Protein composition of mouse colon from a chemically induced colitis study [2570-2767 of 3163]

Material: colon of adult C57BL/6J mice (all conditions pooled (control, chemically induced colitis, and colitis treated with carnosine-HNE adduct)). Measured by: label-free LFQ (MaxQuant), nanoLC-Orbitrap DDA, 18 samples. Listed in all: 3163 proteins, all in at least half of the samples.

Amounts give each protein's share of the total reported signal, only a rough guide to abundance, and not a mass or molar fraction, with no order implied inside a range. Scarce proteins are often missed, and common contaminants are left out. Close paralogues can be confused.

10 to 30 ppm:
{"gene": "Pdap1", "description": "28 kDa heat- and acid-stable phosphoprotein"}

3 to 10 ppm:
{"gene_name": "1810065E05Rik", "protein": "RIKEN cDNA 1810065E05 gene"}
{"gene_name": "Abhd12", "protein": "Lysophosphatidylserine lipase ABHD12"}
{"gene_name": "Abhd6", "protein": "Monoacylglycerol lipase ABHD6"}
{"gene_name": "Adgre5", "protein": "Adhesion G protein-coupled receptor E5"}
{"gene_name": "Adprs", "protein": "ADP-ribosylhydrolase ARH3"}
{"gene_name": "Afm", "protein": "Afamin"}
{"gene_name": "Aga", "protein": "N(4)-(beta-N-acetylglucosaminyl)-L-asparaginase"}
{"gene_name": "Agpat1", "protein": "1-acyl-sn-glycerol-3-phosphate acyltransferase alpha"}
{"gene_name": "Arfgap1", "protein": "ADP-ribosylation factor GTPase-activating protein 1"}
{"gene_name": "Arih1", "protein": "E3 ubiquitin-protein ligase ARIH1"}
{"gene_name": "Arsa", "protein": "Arylsulfatase A"}
{"gene_name": "Atp8b1", "protein": "Phospholipid-transporting ATPase IC"}
{"gene_name": "Aup1", "protein": "Lipid droplet-regulating VLDL assembly factor AUP1"}
{"gene_name": "B4galt1", "protein": "Beta-1,4-galactosyltransferase 1"}
{"gene_name": "Basp1", "protein": "Brain acid soluble protein 1"}
{"gene_name": "Bckdk", "protein": "Branched-chain alpha-ketoacid dehydrogenase kinase"}
{"gene_name": "Bclaf1", "protein": "Bcl-2-associated transcription factor 1"}
{"gene_name": "Birc6", "protein": "Dual E2 ubiquitin-conjugating enzyme/E3 ubiquitin-protein ligase BIRC6"}
{"gene_name": "Bpgm", "protein": "Bisphosphoglycerate mutase"}
{"gene_name": "Brox", "protein": "BRO1 domain-containing protein BROX"}
{"gene_name": "Bud31", "protein": "Protein BUD31 homolog"}
{"gene_name": "Capn9", "protein": "Calpain-9"}
{"gene_name": "Cbr4", "protein": "3-oxoacyl-[acyl-carrier-protein] reductase"}
{"gene_name": "Cd59a", "protein": "CD59A glycoprotein"}
{"gene_name": "Cdc5l", "protein": "Cell division cycle 5-like protein"}
{"gene_name": "Cdv3", "protein": "Protein CDV3"}
{"gene_name": "Cela1", "protein": "Chymotrypsin-like elastase family member 1"}
{"gene_name": "Cert1", "protein": "Ceramide transfer protein"}
{"gene_name": "Ces1f", "protein": "Carboxylesterase 1F"}
{"gene_name": "Cfp", "protein": "Properdin"}
{"gene_name": "Chchd4", "protein": "Mitochondrial intermembrane space import and assembly protein 40"}
{"gene_name": "Chmp1a", "protein": "Charged multivesicular body protein 1a"}
{"gene_name": "Chp1", "protein": "Calcineurin B homologous protein 1"}
{"gene_name": "Clca3b", "protein": "Chloride channel accessory 3B"}
{"gene_name": "Clip1", "protein": "CAP-Gly domain-containing linker protein 1"}
{"gene_name": "Clpp", "protein": "ATP-dependent Clp protease proteolytic subunit, mitochondrial"}
{"gene_name": "Cmbl", "protein": "Carboxymethylenebutenolidase homolog"}
{"gene_name": "Cnih4", "protein": "Protein cornichon homolog 4"}
{"gene_name": "Cog5", "protein": "Conserved oligomeric Golgi complex subunit 5"}
{"gene_name": "Col3a1", "protein": "Collagen alpha-1(III) chain"}
{"gene_name": "Col6a4", "protein": "Collagen alpha-4(VI) chain"}
{"gene_name": "Crkl", "protein": "Crk-like protein"}
{"gene_name": "Crot", "protein": "Peroxisomal carnitine O-octanoyltransferase"}
{"gene_name": "Csnk2a2", "protein": "Casein kinase II subunit alpha'"}
{"gene_name": "Cul5", "protein": "Cullin-5"}
{"gene_name": "Cyba", "protein": "Cytochrome b-245 light chain"}
{"gene_name": "Cyp20a1", "protein": "Cytochrome P450 20A1"}
{"gene_name": "Dcun1d1", "protein": "DCN1-like protein 1"}
{"gene_name": "Ddx23", "protein": "Probable ATP-dependent RNA helicase DDX23"}
{"gene_name": "Dhodh", "protein": "Dihydroorotate dehydrogenase (quinone), mitochondrial"}
{"gene_name": "Dtna", "protein": "Dystrobrevin alpha"}
{"gene_name": "Dus3l", "protein": "tRNA-dihydrouridine(47) synthase [NAD(P)(+)]-like"}
{"gene_name": "Dynlt3", "protein": "Dynein light chain Tctex-type 3"}
{"gene_name": "Edf1", "protein": "Endothelial differentiation-related factor 1"}
{"gene_name": "Eef1e1", "protein": "Eukaryotic translation elongation factor 1 epsilon-1"}
{"gene_name": "Enpp1", "protein": "Ectonucleotide pyrophosphatase/phosphodiesterase family member 1"}
{"gene_name": "Epb41l5", "protein": "Band 4.1-like protein 5"}
{"gene_name": "Ephb2", "protein": "Ephrin type-B receptor 2"}
{"gene_name": "Erlec1", "protein": "Endoplasmic reticulum lectin 1"}
{"gene_name": "Ern2", "protein": "Serine/threonine-protein kinase/endoribonuclease IRE2"}
{"gene_name": "Exoc4", "protein": "Exocyst complex component 4"}
{"gene_name": "Fam98c", "protein": "Family with sequence similarity 98, member C"}
{"gene_name": "Fkbp15", "protein": "FK506-binding protein 15"}
{"gene_name": "Fn3krp", "protein": "Ketosamine-3-kinase"}
{"gene_name": "Frg1", "protein": "Protein FRG1"}
{"gene_name": "Gapvd1", "protein": "GTPase-activating protein and VPS9 domain-containing protein 1"}
{"gene_name": "Gatad2a", "protein": "Transcriptional repressor p66 alpha"}
{"gene_name": "Gfap", "protein": "Glial fibrillary acidic protein"}
{"gene_name": "Gfer", "protein": "FAD-linked sulfhydryl oxidase ALR"}
{"gene_name": "Gfm1", "protein": "Elongation factor G, mitochondrial"}
{"gene_name": "Gltp", "protein": "Glycolipid transfer protein"}
{"gene_name": "Gopc", "protein": "Golgi-associated PDZ and coiled-coil motif-containing protein"}
{"gene_name": "Gpaa1", "protein": "GPI-anchor transamidase component GPAA1"}
{"gene_name": "Gphn", "protein": "Gephyrin"}
{"gene_name": "Grpel1", "protein": "GrpE protein homolog 1, mitochondrial"}
{"gene_name": "Grsf1", "protein": "G-rich sequence factor 1"}
{"gene_name": "H2-Eb1", "protein": "H-2 class II histocompatibility antigen, I-E beta chain"}
{"gene_name": "Hacd3", "protein": "Very-long-chain (3R)-3-hydroxyacyl-CoA dehydratase 3"}
{"gene_name": "Hdgfl3", "protein": "Hepatoma-derived growth factor-related protein 3"}
{"gene_name": "Hnrnph3", "protein": "Heterogeneous nuclear ribonucleoprotein H3"}
{"gene_name": "Hpcal1", "protein": "Hippocalcin-like protein 1"}
{"gene_name": "Ighg3", "protein": "Ig gamma-3 chain C region"}
{"gene_name": "Igkv16-104", "protein": "Immunoglobulin kappa variable 16-104"}
{"gene_name": "Igkv3-2", "protein": "Ig kappa chain V-III region PC 2880/PC 1229"}
{"gene_name": "Il1rn", "protein": "Interleukin-1 receptor antagonist protein"}
{"gene_name": "Irf3", "protein": "Interferon regulatory factor 3"}
{"gene_name": "Itih5", "protein": "Inter-alpha-trypsin inhibitor heavy chain H5"}
{"gene_name": "Kctd14", "protein": "Potassium channel tetramerisation domain containing 14"}
{"gene_name": "Klc1", "protein": "Kinesin light chain 1"}
{"gene_name": "Lmf2", "protein": "Lipase maturation factor 2"}
{"gene_name": "Lsm8", "protein": "U6 snRNA-associated Sm-like protein LSm8"}
{"gene_name": "Macroh2a2", "protein": "Core histone macro-H2A.2"}
{"gene_name": "Map1s", "protein": "Microtubule-associated protein 1S"}
{"gene_name": "Map2k3", "protein": "Dual specificity mitogen-activated protein kinase kinase 3"}
{"gene_name": "Map7", "protein": "Ensconsin"}
{"gene_name": "Mavs", "protein": "Mitochondrial antiviral-signaling protein"}
{"gene_name": "Mfap5", "protein": "Microfibrillar-associated protein 5"}
{"gene_name": "Mgam", "protein": "Sucrase-isomaltase, intestinal"}
{"gene_name": "Mob1a/Mob1b", "protein": "MOB kinase activator 1A"}
{"gene_name": "Mon2", "protein": "Protein MON2 homolog"}
{"gene_name": "Mpp1", "protein": "55 kDa erythrocyte membrane protein"}
{"gene_name": "Mrpl28", "protein": "Large ribosomal subunit protein bL28m"}
{"gene_name": "Mrpl3", "protein": "Large ribosomal subunit protein uL3m"}
{"gene_name": "Mrpl45", "protein": "Large ribosomal subunit protein mL45"}
{"gene_name": "Mrps23", "protein": "Small ribosomal subunit protein mS23"}
{"gene_name": "Mrps27", "protein": "Small ribosomal subunit protein mS27"}
{"gene_name": "Mrps34", "protein": "Small ribosomal subunit protein mS34"}
{"gene_name": "Mrps7", "protein": "Small ribosomal subunit protein uS7m"}
{"gene_name": "Mtch1", "protein": "Mitochondrial carrier homolog 1"}
{"gene_name": "Mtor", "protein": "Serine/threonine-protein kinase mTOR"}
{"gene_name": "Naip1/Naip5/Naip2", "protein": "Baculoviral IAP repeat-containing protein 1a"}
{"gene_name": "Ndufa1", "protein": "NADH dehydrogenase [ubiquinone] 1 alpha subcomplex subunit 1"}
{"gene_name": "Nek7", "protein": "Serine/threonine-protein kinase Nek7"}
{"gene_name": "Nek9", "protein": "Serine/threonine-protein kinase Nek9"}
{"gene_name": "Nhlrc3", "protein": "NHL repeat-containing protein 3"}
{"gene_name": "Nmi", "protein": "N-myc-interactor"}
{"gene_name": "Nrbp1", "protein": "Nuclear receptor-binding protein"}
{"gene_name": "Nt5c2", "protein": "Cytosolic purine 5'-nucleotidase"}
{"gene_name": "Nudt16", "protein": "U8 snoRNA-decapping enzyme"}
{"gene_name": "Nup160", "protein": "Nuclear pore complex protein Nup160"}
{"gene_name": "Nup85", "protein": "Nuclear pore complex protein Nup85"}
{"gene_name": "Opa3", "protein": "Optic atrophy 3 protein homolog"}
{"gene_name": "Oxsr1", "protein": "Serine/threonine-protein kinase OSR1"}
{"gene_name": "P01801", "protein": "Ig heavy chain V-III region J606"}
{"gene_name": "P2rx4", "protein": "P2X purinoceptor 4"}
{"gene_name": "P4ha1", "protein": "Prolyl 4-hydroxylase subunit alpha-1"}
{"gene_name": "Pak1", "protein": "Serine/threonine-protein kinase PAK 1"}
{"gene_name": "Paox", "protein": "Peroxisomal N(1)-acetyl-spermine/spermidine oxidase"}
{"gene_name": "Parp3", "protein": "Protein mono-ADP-ribosyltransferase PARP3"}
{"gene_name": "Pecam1", "protein": "Platelet endothelial cell adhesion molecule"}
{"gene_name": "Pgap1", "protein": "GPI inositol-deacylase"}
{"gene_name": "Pgghg", "protein": "Protein-glucosylgalactosylhydroxylysine glucosidase"}
{"gene_name": "Pigt", "protein": "GPI-anchor transamidase component PIGT"}
{"gene_name": "Pip4k2c", "protein": "Phosphatidylinositol 5-phosphate 4-kinase type-2 gamma"}
{"gene_name": "Pitpnb", "protein": "Phosphatidylinositol transfer protein beta isoform"}
{"gene_name": "Pla2g7", "protein": "Platelet-activating factor acetylhydrolase"}
{"gene_name": "Pld3", "protein": "5'-3' exonuclease PLD3"}
{"gene_name": "Plek", "protein": "Pleckstrin"}
{"gene_name": "Plekho2", "protein": "Pleckstrin homology domain-containing family O member 2"}
{"gene_name": "Plod3", "protein": "Multifunctional procollagen lysine hydroxylase and glycosyltransferase LH3"}
{"gene_name": "Polr2h", "protein": "DNA-directed RNA polymerases I, II, and III subunit RPABC3"}
{"gene_name": "Ppih", "protein": "Peptidyl-prolyl cis-trans isomerase"}
{"gene_name": "Ppp6r1", "protein": "Serine/threonine-protein phosphatase 6 regulatory subunit 1"}
{"gene_name": "Prpf6", "protein": "Pre-mRNA-processing factor 6"}
{"gene_name": "Rab31", "protein": "Ras-related protein Rab-31"}
{"gene_name": "Rap2c", "protein": "Ras-related protein Rap-2c"}
{"gene_name": "Rbp4", "protein": "Retinol-binding protein 4"}
{"gene_name": "Rcn2", "protein": "Reticulocalbin-2"}
{"gene_name": "Rdh14", "protein": "Retinol dehydrogenase 14"}
{"gene_name": "Rela", "protein": "Transcription factor p65"}
{"gene_name": "Ripk3", "protein": "Receptor-interacting serine/threonine-protein kinase 3"}
{"gene_name": "Rnasel", "protein": "2-5A-dependent ribonuclease"}
{"gene_name": "Rnf213", "protein": "E3 ubiquitin-protein ligase RNF213"}
{"gene_name": "Rusf1", "protein": "RUS family member 1"}
{"gene_name": "Saa4", "protein": "Serum amyloid A-4 protein"}
{"gene_name": "Samd9l", "protein": "Sterile alpha motif domain-containing protein 9-like"}
{"gene_name": "Scamp3", "protein": "Secretory carrier-associated membrane protein 3"}
{"gene_name": "Scrib", "protein": "Protein scribble homolog"}
{"gene_name": "Sec62", "protein": "Translocation protein SEC62"}
{"gene_name": "Serpina10", "protein": "Protein Z-dependent protease inhibitor"}
{"gene_name": "Sgce", "protein": "Epsilon-sarcoglycan"}
{"gene_name": "Sgsm3", "protein": "Small G protein signaling modulator 3"}
{"gene_name": "Shtn1", "protein": "Shootin-1"}
{"gene_name": "Sirt2", "protein": "NAD-dependent protein deacetylase sirtuin-2"}
{"gene_name": "Skic3", "protein": "Superkiller complex protein 3"}
{"gene_name": "Skp1", "protein": "S-phase kinase-associated protein 1"}
{"gene_name": "Slc2a1", "protein": "Solute carrier family 2, facilitated glucose transporter member 1"}
{"gene_name": "Smc2", "protein": "Structural maintenance of chromosomes protein 2"}
{"gene_name": "Snf8", "protein": "Vacuolar-sorting protein SNF8"}
{"gene_name": "Son", "protein": "Protein SON"}
{"gene_name": "Sphk2", "protein": "Sphingosine kinase 2"}
{"gene_name": "Stambp", "protein": "STAM-binding protein"}
{"gene_name": "Strn", "protein": "Striatin"}
{"gene_name": "Sumo1", "protein": "Small ubiquitin-related modifier 1"}
{"gene_name": "Sun1", "protein": "SUN domain-containing protein 1"}
{"gene_name": "Taok3", "protein": "Serine/threonine-protein kinase TAO3"}
{"gene_name": "Tcirg1", "protein": "V-type proton ATPase subunit a"}
{"gene_name": "Tcof1", "protein": "Treacle protein"}
{"gene_name": "Tjp3", "protein": "Tight junction protein ZO-3"}
{"gene_name": "Tmx4", "protein": "Thioredoxin-related transmembrane protein 4"}
{"gene_name": "Tpk1", "protein": "Thiamine pyrophosphokinase 1"}
{"gene_name": "Triobp", "protein": "TRIO and F-actin-binding protein"}
{"gene_name": "Trnt1", "protein": "CCA tRNA nucleotidyltransferase 1, mitochondrial"}
{"gene_name": "Tspan13", "protein": "Tetraspanin-13"}
{"gene_name": "Uba3", "protein": "NEDD8-activating enzyme E1 catalytic subunit"}
{"gene_name": "Ube2h", "protein": "Ubiquitin-conjugating enzyme E2 H"}
{"gene_name": "Ubxn4", "protein": "UBX domain-containing protein 4"}
{"gene_name": "Ugt1a6/Ugt1a9/Ugt1a2", "protein": "UDP-glucuronosyltransferase 1A6"}
{"gene_name": "Urah", "protein": "5-hydroxyisourate hydrolase"}
{"gene_name": "Usp39", "protein": "Ubiquitin carboxyl-terminal hydrolase 39"}
{"gene_name": "Vps26c", "protein": "Vacuolar protein sorting-associated protein 26C"}
{"gene_name": "Vps28", "protein": "Vacuolar protein sorting-associated protein 28 homolog"}
{"gene_name": "Vps35l", "protein": "VPS35 endosomal protein-sorting factor-like"}
{"gene_name": "Vps52", "protein": "Vacuolar protein sorting-associated protein 52 homolog"}
{"gene_name": "Xpo5", "protein": "Exportin-5"}
{"gene_name": "Ybx3", "protein": "Y-box-binding protein 3"}
{"gene_name": "Zfpl1", "protein": "Zinc finger protein-like 1"}